Title: Testis compared with brain in male Astatotilapia calliptera (rows 1–181 of 2537)

Testes and brains from adult male Astatotilapia calliptera, a cichlid from the Lake Malawi region, were compared by label-free mass spectrometry. The piRNA pathway, built around Piwi proteins and helpers such as the helicase Vasa (Ddx4) and Tudor-domain proteins, silences transposable elements mainly in germ cells, and the study asked whether its components are found in gonads and brain.

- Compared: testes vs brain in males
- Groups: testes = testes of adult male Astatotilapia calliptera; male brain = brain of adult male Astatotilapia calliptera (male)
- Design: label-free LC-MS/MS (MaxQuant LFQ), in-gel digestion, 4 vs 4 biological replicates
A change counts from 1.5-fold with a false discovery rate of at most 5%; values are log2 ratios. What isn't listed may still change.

Of 3556 proteins compared, 1148 were higher and 1389 lower in “testes” than in “male brain”.

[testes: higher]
- cbr1 carbonyl reductase [ENSACLP00000000044.1]: +12.7, 4/4 agree
- ipo4 importin 4 [ENSACLP00000029182.1]: +11.3, 4/4 agree
- cnn1b calponin 1 [ENSACLP00000003486.1]: +10.5, 4/4 agree
- ENSACLP00000029413.1: +10.3, 4/4 agree
- ENSACLP00000036668.1 cholesterol 24-hydroxylase-like: +10.2, 4/4 agree
- si:dkey-208k4.2 P43 5S RNA-binding pro [ENSACLP00000003045.1]: +9.7, 4/4 agree
- ENSACLP00000037885.1 uncharacterized oxidoreductase YjmC-like: +9.6, 4/4 agree
- TMEM43 transmembrane protein 43 [ENSACLP00000031199.1]: +9.4, 4/4 agree
- gstt1a glutathione S-transferase th [ENSACLP00000000195.1]: +9.3, 4/4 agree
- myh11a myosin, heavy chain 11a, smooth [ENSACLP00000024070.1]: +9.1, 4/4 agree
- tdrd1 tudor domain containing 1 [ENSACLP00000020738.1]: +8.7, 4/4 agree
- hsd3b1 3 beta-hydroxysteroid dehydroge [ENSACLP00000025375.1]: +8.1, 4/4 agree
- pgm5 phosphoglucomutase-like protein [ENSACLP00000022957.1]: +7.8, 4/4 agree
- pcm1 pericentriolar material 1 [ENSACLP00000039976.1]: +7.2, 4/4 agree
- acsf2 acyl-CoA synthetase family member [ENSACLP00000034655.1]: +7.0, 4/4 agree
- srprb SRP receptor subunit beta [ENSACLP00000024616.1]: +6.9, 4/4 agree
- sult1st6 sulfotransferase 1C1-like [ENSACLP00000014747.1]: +6.4, 4/4 agree
- dnah5l dynein axonemal heavy chain 8 [ENSACLP00000015988.1]: +6.4, 4/4 agree
- pld7 phospholipase D3-like [ENSACLP00000032367.1]: +6.4, 4/4 agree
- papss2a bifunctional 3-phosphoadeno [ENSACLP00000022829.1]: +6.4, 4/4 agree
- FDX1 ferredoxin 1 [ENSACLP00000040393.1]: +5.9, 4/4 agree
- ENSACLP00000035272.1: +5.7, 4/4 agree
- pgrmc1 progesterone receptor membran [ENSACLP00000023496.1]: +5.6, 4/4 agree
- vcla vinculin a [ENSACLP00000009083.1]: +5.6, 4/4 agree
- porb NADPH--cytochrome P450 reductas [ENSACLP00000010539.1]: +5.5, 4/4 agree
- ENSACLP00000037651.1 LIM and SH3 domain protein 1-like: +5.4, 4/4 agree
- thnsl2 threonine synthase-like 2 [ENSACLP00000009991.1]: +5.4, 4/4 agree
- PLBD2 phospholipase B domain contain [ENSACLP00000002073.1]: +5.3, 4/4 agree
- mindy3 MINDY lysine 48 deubiquitina [ENSACLP00000009383.1]: +5.3, 4/4 agree
- mtrex Mtr4 exosome RNA helicase [ENSACLP00000002989.1]: +5.3, 4/4 agree
- ngly1 N-glycanase 1 [ENSACLP00000025604.1]: +5.3, 4/4 agree
- xrcc5 X-ray repair cross complement [ENSACLP00000023993.1]: +5.3, 4/4 agree
- tagln transgelin [ENSACLP00000016526.1]: +5.3, 4/4 agree
- sycp3 synaptonemal complex protein 3 [ENSACLP00000033533.1]: +5.3, 4/4 agree
- gusb beta-glucuronidase-like [ENSACLP00000009634.1]: +5.3, 4/4 agree
- NUP54 nucleoporin 54 [ENSACLP00000003851.1]: +5.2, 4/4 agree
- rpap3 RNA polymerase II associated [ENSACLP00000012174.1]: +5.1, 4/4 agree
- mylka myosin, light chain kinase a [ENSACLP00000015147.1]: +5.1, 4/4 agree
- erap1b endoplasmic reticulum aminope [ENSACLP00000027986.1]: +5.1, 4/4 agree
- xrcc6 X-ray repair cross complementi [ENSACLP00000027424.1]: +5.0, 4/4 agree
- EHD2 EH domain containing 2 [ENSACLP00000031992.1]: +4.9, 4/4 agree
- ENSACLP00000025880.1 glutamine rich 2: +4.9, 4/4 agree
- pcyox1 prenylcysteine oxidase 1 [ENSACLP00000027093.1]: +4.9, 4/4 agree
- ugt1a1 UDP glucuronosyltransferase 1 [ENSACLP00000032492.1]: +4.9, 4/4 agree
- naxd NAD(P)HX dehydratase [ENSACLP00000005719.1]: +4.9, 4/4 agree

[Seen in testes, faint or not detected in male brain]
- pnp5a purine nucleoside phosphorylas [ENSACLP00000022151.1]: 4/4 replicates
- cndp2 cytosolic non-specific dipepti [ENSACLP00000017241.1]: 4/4 replicates
- piwil1 piwi like RNA-mediated gene s [ENSACLP00000021461.1]: 4/4 replicates
- ddx4 DEAD-box helicase 4 [ENSACLP00000010878.1]: 4/4 replicates
- ENSACLP00000027096.1: 4/4 replicates
- yme1l1b ATP-dependent zinc metallop [ENSACLP00000022807.1]: 4/4 replicates
- YBX2 Y-box binding protein 2 [ENSACLP00000006595.1]: 4/4 replicates
- cyb5r2 NADH-cytochrome b5 reductase 2-l [ENSACLP00000009986.1]: 4/4 replicates
- ENSACLP00000032918.1 alcohol dehydrogenase 1-like: 4/4 replicates
- LSM14B protein LSM14 homolog B-B-lik [ENSACLP00000028995.1]: 4/4 replicates
- stmn1b stathmin-like [ENSACLP00000018084.1]: 4/4 replicates
- pcna proliferating cell nuclear ant [ENSACLP00000017122.1]: 4/4 replicates
- ENSACLP00000006229.1 speriolin-like protein: 4/4 replicates
- ENSACLP00000036809.1 cholesterol 24-hydroxylase-like: 4/4 replicates
- ENSACLP00000036794.1 cholesterol 24-hydroxylase-like: 4/4 replicates
- otc ornithine carbamoyltransferase [ENSACLP00000004466.1]: 4/4 replicates
- igf2bp3 insulin like growth factor 2 [ENSACLP00000000083.1]: 4/4 replicates
- gtf3ab general transcription factor [ENSACLP00000039165.1]: 4/4 replicates
- si:ch211-106j24.1 aminopeptidase N-li [ENSACLP00000028754.1]: 4/4 replicates
- ENSACLP00000032338.1 cytoskeleton associated protein 4: 4/4 replicates
- CYP19A1 brain aromatase-like [ENSACLP00000015425.1]: 4/4 replicates
- asmt acetylserotonin O-methyltransf [ENSACLP00000028891.1]: 4/4 replicates
- rsph4a radial spoke head protein 6 hom [ENSACLP00000029851.1]: 4/4 replicates
- hexa hexosaminidase subunit alpha [ENSACLP00000024721.1]: 4/4 replicates
- ENSACLP00000021066.1 ribonucleoside-diphosphate reductase subunit M2: 4/4 replicates
- mlf1 myeloid leukemia factor 1 [ENSACLP00000027698.1]: 4/4 replicates
- ca12 carbonic anhydrase XII [ENSACLP00000025808.1]: 4/4 replicates
- ctsk cathepsin K-like [ENSACLP00000006223.1]: 4/4 replicates
- tdrd9 tudor domain containing 9 [ENSACLP00000030882.1]: 4/4 replicates
- stxbp2 syntaxin-binding protein 2-li [ENSACLP00000031043.1]: 4/4 replicates
- rsph9 radial spoke head component 9 [ENSACLP00000011962.1]: 4/4 replicates
- rnf17 ring finger protein 17 [ENSACLP00000026869.1]: 4/4 replicates
- odf3b outer dense fiber protein 3-lik [ENSACLP00000037900.1]: 4/4 replicates
- rrm1 ribonucleoside-diphosphate redu [ENSACLP00000023433.1]: 4/4 replicates
- cd63 CD63 molecule [ENSACLP00000034881.1]: 4/4 replicates
- ENSACLP00000036755.1: 4/4 replicates
- mcm2 minichromosome maintenance compl [ENSACLP00000009170.1]: 4/4 replicates
- dnali1 dynein axonemal light interme [ENSACLP00000000328.1]: 4/4 replicates
- ctsa cathepsin A [ENSACLP00000021752.1]: 4/4 replicates
- capn5a calpain-5-like [ENSACLP00000024851.1]: 4/4 replicates
- RSPH1 radial spoke head component 1 [ENSACLP00000035629.1]: 4/4 replicates
- sts steroid sulfatase (microsomal), [ENSACLP00000012030.1]: 4/4 replicates
- cfap52 cilia and flagella associated [ENSACLP00000009139.1]: 4/4 replicates
- ENSACLP00000004293.1: 4/4 replicates
- ENSACLP00000013761.1 uncharacterized LOC113022231: 4/4 replicates

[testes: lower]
- gfap glial fibrillary acidic protein [ENSACLP00000036720.1]: -13.6, 4/4 agree
- zgc:65851 low molecular weight neuron [ENSACLP00000004199.1]: -13.3, 4/4 agree
- ENSACLP00000032915.1 myelin basic protein-like: -12.9, 4/4 agree
- flj13639 [ENSACLP00000020903.1]: -12.8, 4/4 agree
- map1ab microtubule-associated protei [ENSACLP00000035300.1]: -11.7, 4/4 agree
- ENSACLP00000017313.1 ependymin-1-like: -11.0, 3/3 agree
- ENSACLP00000006365.1 fascin-like: -10.9, 3/3 agree
- slc1a2b solute carrier family 1 memb [ENSACLP00000001071.1]: -9.6, 3/3 agree
- ENSACLP00000003394.1 neurofilament heavy: -9.5, 4/4 agree
- nefma neurofilament, medium polypept [ENSACLP00000034613.1]: -9.5, 4/4 agree
- ENSACLP00000038338.1: -9.2, 4/4 agree
- mpz myelin protein zero [ENSACLP00000005868.1]: -9.1, 4/4 agree
- syn2b synapsin II [ENSACLP00000024601.1]: -9.1, 4/4 agree
- ENSACLP00000016592.1 hexokinase-1-like: -8.8, 4/4 agree
- calb2a calretinin-like [ENSACLP00000032212.1]: -8.8, 3/3 agree
- sncb synuclein beta [ENSACLP00000003316.1]: -8.7, 3/3 agree
- ENSACLP00000030669.1 sodium/potassium-transporting ATPase subunit alpha: -8.6, 4/4 agree
- ATP6V1B2 V-type proton ATPase subuni [ENSACLP00000016803.1]: -8.5, 4/4 agree
- stx1b syntaxin-1B [ENSACLP00000023456.1]: -8.5, 4/4 agree
- cd9b CD9 antigen-like [ENSACLP00000013300.1]: -8.4, 4/4 agree
- nsfa vesicle-fusing ATPase [ENSACLP00000010434.1]: -8.4, 2/2 agree
- gphnb gephyrin [ENSACLP00000036485.1]: -8.3, 3/3 agree
- cyfip2 cytoplasmic FMR1 interacting [ENSACLP00000000823.1]: -8.2, 2/2 agree
- si:dkeyp-77h1.4 uncharacterized LOC1 [ENSACLP00000037912.1]: -8.1, 2/2 agree
- viml vimentin [ENSACLP00000019848.1]: -8.0, 2/2 agree
- ca2 carbonic anhydrase II [ENSACLP00000011076.1]: -7.9, 4/4 agree
- SYP synaptophysin [ENSACLP00000019491.1]: -7.9, 2/2 agree
- si:dkey-33c12.3 neurofilament light p [ENSACLP00000020751.1]: -7.9, 3/3 agree
- tpi1a triosephosphate isomerase [ENSACLP00000022837.1]: -7.9, 4/4 agree
- camk2a calcium/calmodulin-dependent [ENSACLP00000002992.1]: -7.8, 4/4 agree
- add2 beta-adducin-like [ENSACLP00000004249.1]: -7.7, 4/4 agree
- si:ch211-137a8.4 [ENSACLP00000018471.1]: -7.6, 2/2 agree
- NAPB beta-soluble NSF attachment pro [ENSACLP00000040204.1]: -7.5, 4/4 agree
- bsnb protein bassoon-like [ENSACLP00000028582.1]: -7.5, 4/4 agree
- gdi1 rab GDP dissociation inhibitor a [ENSACLP00000025406.1]: -7.1, 4/4 agree
- synj1 synaptojanin 1 [ENSACLP00000003359.1]: -7.1, 4/4 agree
- basp1 brain abundant membrane attache [ENSACLP00000035468.1]: -7.0, 4/4 agree
- ENSACLP00000021035.1: -6.8, 4/4 agree
- ckbb creatine kinase, brain b [ENSACLP00000024134.1]: -6.8, 4/4 agree
- dnm1l dynamin 1-like [ENSACLP00000004522.1]: -6.7, 3/3 agree
- zgc:152904 neural cell adhesion mole [ENSACLP00000036194.1]: -6.5, 4/4 agree
- inab internexin neuronal intermediate [ENSACLP00000027286.1]: -6.5, 3/3 agree
- gnao1b guanine nucleotide-binding pro [ENSACLP00000006600.1]: -6.4, 3/3 agree
- ENSACLP00000033255.1 elongation factor 1-alpha: -6.3, 3/3 agree
- MARCKS myristoylated alanine rich pr [ENSACLP00000028335.1]: -6.3, 2/2 agree

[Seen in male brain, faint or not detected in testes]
- FABP7 fatty acid binding protein 7 [ENSACLP00000004970.1]: 4/4 replicates
- glula glutamine synthetase [ENSACLP00000034164.1]: 4/4 replicates
- NEFL neurofilament light [ENSACLP00000034566.1]: 4/4 replicates
- cldnk claudin-4-like [ENSACLP00000034046.1]: 4/4 replicates
- atp1b3a sodium/potassium-transporti [ENSACLP00000014018.1]: 4/4 replicates
- DNM3 dynamin-3-like [ENSACLP00000020983.1]: 4/4 replicates
- CACNA2D3 calcium voltage-gated chann [ENSACLP00000013125.1]: 4/4 replicates
- dpysl4 dihydropyrimidinase-related prot [ENSACLP00000027575.1]: 4/4 replicates
- ENSACLP00000006826.1: 4/4 replicates
- tppp2 tubulin polymerization-promoti [ENSACLP00000002460.1]: 4/4 replicates
- slc6a11b solute carrier family 6 mem [ENSACLP00000025214.1]: 4/4 replicates
- syt1a synaptotagmin 1 [ENSACLP00000025739.1]: 4/4 replicates
- map1aa microtubule-associated protein [ENSACLP00000010375.1]: 4/4 replicates
- mag myelin associated glycoprotein [ENSACLP00000003476.1]: 4/4 replicates
- slc12a5a solute carrier family 12 membe [ENSACLP00000032243.1]: 4/4 replicates
- ENSACLP00000037542.1: 4/4 replicates
- atp1b2b sodium/potassium-transportin [ENSACLP00000019447.1]: 4/4 replicates
- CNTN1 contactin-1a-like [ENSACLP00000001260.1]: 4/4 replicates
- ENSACLP00000002807.1 neurocan core protein-like: 4/4 replicates
- zgc:114181 cytosolic non-specific dipe [ENSACLP00000011112.1]: 4/4 replicates
- ENSACLP00000024174.1 retinaldehyde-binding protein 1-like: 4/4 replicates
- TPPP tubulin polymerization promotin [ENSACLP00000007739.1]: 4/4 replicates
- ENSACLP00000029752.1: 4/4 replicates
- cx43 connexin 43 [ENSACLP00000031071.1]: 4/4 replicates
- s100b S100 calcium binding protein, [ENSACLP00000020649.1]: 4/4 replicates
- gpm6ab neuronal membrane glycoprotein M [ENSACLP00000006829.1]: 4/4 replicates
- snap25a synaptosome associated prot [ENSACLP00000012064.1]: 4/4 replicates
- ENSACLP00000028508.1: 4/4 replicates
- ENSACLP00000037532.1: 4/4 replicates
- acsbg1 acyl-CoA synthetase bubblegum [ENSACLP00000026668.1]: 4/4 replicates
- ENSACLP00000028450.1: 4/4 replicates
- atp1b3b sodium/potassium-transporting ATPa [ENSACLP00000012551.1]: 4/4 replicates
- sncgb synuclein-like [ENSACLP00000001682.1]: 4/4 replicates
- ATP1B2 sodium/potassium-transporti [ENSACLP00000024648.1]: 4/4 replicates
- ENSACLP00000036176.1: 4/4 replicates
- gpr37l1b prosaposin receptor GPR37L1-l [ENSACLP00000017525.1]: 4/4 replicates
- mgll monoglyceride lipase [ENSACLP00000028724.1]: 4/4 replicates
- slc2a3a solute carrier family 2, faci [ENSACLP00000023927.1]: 4/4 replicates
- yjefn3 YjeF N-terminal domain contain [ENSACLP00000006568.1]: 4/4 replicates
- slc3a2b 4F2 cell-surface antigen he [ENSACLP00000006784.1]: 4/4 replicates
- SYN3 synapsin III [ENSACLP00000013209.1]: 4/4 replicates
- syt1b synaptotagmin-1-like [ENSACLP00000033034.1]: 4/4 replicates
- map6b microtubule-associated protein [ENSACLP00000014313.1]: 4/4 replicates
- glipr2l GLI pathogenesis related 2 [ENSACLP00000009544.1]: 4/4 replicates
- gpm6aa glycoprotein M6A [ENSACLP00000015501.1]: 4/4 replicates
- GLUL glutamine synthetase-like [ENSACLP00000039732.1]: 4/4 replicates

Core germline and piRNA-pathway proteins, Piwil1 and Ddx4, were detected in testis but not in brain, and tudor domain containing 1 is strongly higher in testis, alongside steroidogenic enzymes such as 3-beta-hydroxysteroid dehydrogenase and ferredoxin 1 and a sperm-associated speriolin-like protein. Proteins lower in testis include neural and glial ones such as glial fibrillary acidic protein, myelin proteins, synapsin and synaptophysin.